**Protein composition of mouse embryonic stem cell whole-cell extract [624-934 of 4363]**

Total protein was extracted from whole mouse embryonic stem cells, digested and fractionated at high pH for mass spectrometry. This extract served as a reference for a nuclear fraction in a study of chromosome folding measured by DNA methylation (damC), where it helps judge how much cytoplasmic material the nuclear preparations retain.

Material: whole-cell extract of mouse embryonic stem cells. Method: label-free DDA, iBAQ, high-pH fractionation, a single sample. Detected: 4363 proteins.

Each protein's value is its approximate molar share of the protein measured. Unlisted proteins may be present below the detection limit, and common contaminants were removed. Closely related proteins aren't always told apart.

gene	share (ppm)
Polr2h	110
Nob1	110
Ssb	110
Ppp1r2	110
Romo1	110
Gpx1	110
Plekhf2	110
Ndufa6	110
Paip2	110
Cope	110
Rpl7l1	110
Ssrp1	110
Srsf10	110
Nup43	110
Ddah2	110
S100a6	110
Denr	110
Srsf1	110
Vma12	110
Ddx56	110
Fbl	110
Mrps36	110
Srsf7	110
Impact	110
Atp5pf	110
Eif2s3x/Eif2s3y	110
Rbmxl2	110
Tmpo	110
Msh2	110
Dctn5	110
Qtrt1	110
Mapk1	110
Capza2	110
Limd2	110
Tmsb15b1	110
Ddx3x	110
Fis1	110
Pqbp1	110
Ppp4c	110
Cand1	110
Psmb2	110
Cdk1	100
Gng3	100
Safb	100
Rsl1d1	100
Nipsnap1	100
Msh6	100
Cdk2	100
Prmt1	100
Lasp1	100
Yif1b	100
Lyar	100
Tufm	100
Chchd5	100
Crabp1	100
Tomm20	100
Frg1	100
Eif3a	100
Dnajc8	100
Hmbs	100
Sf3b6	100
Aatf	100
Srsf5	100
Twf1	99
Pfkp	99
Mat2a	99
Psma7	99
Poldip3	99
Tomm34	99
Rnps1	99
Higd2a	99
Gtf2e1	99
Tollip	98
Psmb1	98
Scpep1	98
Eif6	98
Ndufb10	98
Ddx27	98
Psma6	98
Cbx1	97
Twf2	97
Dek	97
Lyrm4	97
Glud1	97
Pdlim1	97
Morf4l1	97
Psmc1	96
Mcm2	96
S100a11	95
Nup35	95
Pfdn4	95
Cox7c	94
Cdc34	93
Rad23b	93
Gnb1	93
Anp32b	92
Pdrg1	92
Mrpl15	92
Fubp1	91
Ubap2	91
Eif2b1	91
Fabp5	91
Top2a	90
Actn4	90
Exosc2	90
Cggbp1	90
Ndufb5	89
Fam32a	89
Casp3	89
Akr1a1	88
Chchd1	88
Khdrbs1	88
Gng12	88
Gsta4	87
Psmd1	87
Timm10b	87
Cstf2	87
Clic1	86
Cmc1	86
Timm10	86
Nol9	86
Mcm5	85
Cyb5a	85
Blmh	85
Hsd17b10	85
Ing4	85
Gtf2f2	84
Atp6v1f	84
Nme2	83
Sfn	83
Dnajc7	83
Rcor2	83
Ssu72	83
Csrp2	83
Ppp1r14b	83
Tiprl	82
Mcm4	82
Ttc1	82
Mcm7	82
Dbnl	81
Vamp3	81
Capza1	81
Idi1	81
Fdps	81
Paip2b	80
Septin7	80
Pou5f1	80
Exosc5	79
Acot13	79
Psmc6	79
Srsf6	79
Ndufa4	78
Blvrb	78
Glrx	77
Rpf2	77
Cyb5b	77
Lin7c	77
Dppa5a	77
Sap18b	77
Sec13	77
Eif3j2	76
Pir	76
Fen1	76
Gtf2f1	76
Shmt2	76
Gcsh	76
Anxa2	76
Hsd17b14	75
Rbbp7	75
Pspc1	75
Eif3g	75
Taf10	75
Zc3hc1	75
Vapa	74
Clpp	74
Polr2e	73
Ctnna1	73
Mrps33	73
Tomm5	73
Smndc1	72
Polr2g	72
Arpc1b	72
Rprd1b	72
Rabggtb	72
Gdi2	72
Srp9	72
Crip2	72
Bop1	71
Rabif	71
Anapc13	71
Smap	71
Cops7b	70
Hnrnpdl	70
Serpinb6	70
Klf16	70
Rbm39	70
Snx12	70
Aldh2	70
Ramac	70
Nudt5	70
Cradd	70
Mpdu1	69
Eif2a	69
Ppih	69
Hypk	69
Mrpl11	69
Nol7	69
Myg1	69
Rpa2	68
Fam50a	68
Ranbp3	68
Mthfd1	68
Nop2	68
Spr	68
Nudt21	68
Znrd2	67
Taf8	67
Nubp2	67
Ciao2b	67
Qdpr	67
Psme1	67
Uba1	67
Hddc2	67
Rab8a	67
Med20	67
Lactb2	67
Got1	66
C1qbp	66
Psmd7	66
Rpl22l1	66
Suclg1	65
Mat2b	65
Bzw1	65
Ing5	65
Eif2s2	65
Uba2	65
Nt5c	65
Hmgcs1	64
Ilf3	64
Anapc10	64
Wars1	64
Naa20	64
Grb2	64
Inip	64
Picalm	64
Igf2bp3	63
Polr2j	63
Txn2	63
Ewsr1	63
Fxr1	63
Vasp	63
Eif1ax	63
Etfa	63
Eri1	63
Atxn2l	63
H1-0	63
Ndufv2	63
Usp5	62
Mrfap1	62
H2bc1	62
Chchd10	62
Pycr3	62
Dnajb6	62
Tpm1	62
Ube2n	62
Ppib	62
Psmg1	62
Nmt1	62
Mtap	62
Tra2b	61
Psmg3	61
Rfc4	61
Lancl1	61
Mrps14	61
Cuta	61
Fubp3	60
Bcat1	60
Acly	60
Dcps	60
Ctsd	60
Rbm17	59
Pabpc4	59
Wdr12	59
Etfb	59
Hspbp1	59
Cotl1	59
Ezr	58
Xpo7	58
Cnbp	58
Atg3	57
Sf3b2	57
Mrpl13	57
Tbcb	57
Cks1b	57
Pmm1	57
Igbp1	56
Snrpa1	56
Ndufa5	56
Micos13	56
Rnaseh2a	56
Mrpl23	56
Ndufs5	56
Sdhb	56
Fasn	55
Ccdc137	55
Fth1	55
Gins2	55
Srp19	55
Prdx3	55
Gtpbp4	55
Smarcb1	55